FA 6:0

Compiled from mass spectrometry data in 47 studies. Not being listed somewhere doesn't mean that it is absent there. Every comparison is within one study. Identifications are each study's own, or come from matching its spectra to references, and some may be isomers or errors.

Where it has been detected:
• blood plasma (Homo sapiens) — 12 studies
• blood serum (Mus musculus) — 6 studies
• blood serum (Homo sapiens) — 4 studies
• feces (Homo sapiens) — 3 studies
• blood plasma (Mus musculus) — 3 studies
• lung (Mus musculus) — 2 studies
• colon contents (Mus musculus) — 2 studies
• cecal contents (Mus musculus) — 2 studies
• edible part (Beta vulgaris) — 1 study
• milk (Bos taurus) — 1 study
• skeletal muscle (Bos taurus) — 1 study
• MDCK cells (Canis lupus familiaris) — 1 study
• edible part (Capsicum annuum) — 1 study
• blood serum (Homo sapiens with Plasmodium falciparum) — 1 study
• liver (Homo sapiens) — 1 study
• cerebrospinal fluid (Homo sapiens) — 1 study
• red blood cells (Homo sapiens) — 1 study
• MDS-L cells (Homo sapiens) — 1 study
• edible part (Lactuca sativa) — 1 study
• liver (Macaca fascicularis) — 1 study
• hindbrain (Mus musculus) — 1 study
• blood (Mus musculus) — 1 study
• feces (Mus musculus) — 1 study
• blood plasma (Mus musculus with Plasmodium chabaudi) — 1 study
• cecum (Mus musculus with Escherichia coli) — 1 study
• cecum (Mus musculus) — 1 study
• cultured kidney cells (Mus musculus) — 1 study
• heart (Mus musculus) — 1 study
• colon mucosa (Mus musculus) — 1 study
• stomach contents (Mus musculus) — 1 study
• proximal small intestine contents (Mus musculus) — 1 study
• mid small intestine contents (Mus musculus) — 1 study
• distal small intestine contents (Mus musculus) — 1 study
• red blood cells (Mus musculus) — 1 study
• edible part (Ocimum basilicum) — 1 study
• edible part (Olea europaea) — 1 study
• rumen fluid (Ovis aries) — 1 study
• fruit (Phoenix dactylifera) — 1 study
• hippocampus (Rattus norvegicus) — 1 study
• right ventricle (Rattus norvegicus) — 1 study
• blood plasma (Rattus norvegicus) — 1 study
• edible part (Solanum lycopersicum) — 1 study
• edible part (Solanum tuberosum) — 1 study
• edible part (Spinacia oleracea) — 1 study
• edible part (Zea mays) — 1 study
• feces (microbial community with Homo sapiens) — 1 study

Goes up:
• amoxicillin vs vehicle, in luminal contents of the distal small intestine of C57BL/6 mice: 2.5-fold (n=6)
• ozone vs air, both on control water, in lung tissue of adult male C57BL/6J mice: 2.3-fold (n=8)

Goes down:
• spontaneous type 2 diabetes vs healthy control, both on chow diet, in peripheral blood serum of aged male cynomolgus macaques: 2.8-fold (n=3)